# Gallus gallus SLC25A5, ADP/ATP translocase

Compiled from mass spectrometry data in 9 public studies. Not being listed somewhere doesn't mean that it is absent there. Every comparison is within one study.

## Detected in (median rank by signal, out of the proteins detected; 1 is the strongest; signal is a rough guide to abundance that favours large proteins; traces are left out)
brain  no. 39 of 6300 (1 study)
chondrogenic micromass culture  no. 45 of 5900 (1 study)
liver  no. 130 of 3300 (2 studies, 22 to 230)
midbrain  no. 350 of 5800 (1 study)
DT40 cells  no. 570 of 5100 (2 studies, 83 to 1100)
skeletal muscle  no. 630 of 1000 (1 study)
bursa of Fabricius (Gallus gallus with Reticuloendotheliosis virus)  no. 1500 of 5600 (1 study)

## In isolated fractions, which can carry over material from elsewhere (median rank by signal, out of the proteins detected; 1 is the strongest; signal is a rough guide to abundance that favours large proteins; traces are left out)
DT40 cells, chromatin  no. 830 of 4200 (1 study)

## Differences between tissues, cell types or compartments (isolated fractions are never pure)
Gallus gallus embryo cells; migrasomes (trypsin) vs cell body: 1.8× higher (n=2)